# Nadsyn1 (Glutamine-dependent NAD(+) synthetase), Rattus norvegicus

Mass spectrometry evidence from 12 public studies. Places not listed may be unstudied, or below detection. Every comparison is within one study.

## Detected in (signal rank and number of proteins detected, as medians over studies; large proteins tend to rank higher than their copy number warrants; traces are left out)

• prostate — no. 1200 of 3900 (1 study)
• liver — no. 2100 of 4100 (5 studies, 1600 to 2600)
• spinal cord — no. 4000 of 7100 (1 study)
• kidney — no. 4300 of 7600 (2 studies, 3700 to 4900)
• kidney tubules — no. 4000 of 5900 (1 study)
• heart primordium — no. 4700 of 7200 (1 study)
• INS-1E cells — no. 6200 of 10000 (1 study)

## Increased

• ATG5 knockout vs wild type, in rat PC12 cells (total cell lysate): 1.7x (n=3)

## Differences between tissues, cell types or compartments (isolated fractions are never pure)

• cytoplasm vs total lysate, in Rattus norvegicus INS-1E cells: 2.1x higher (n=3)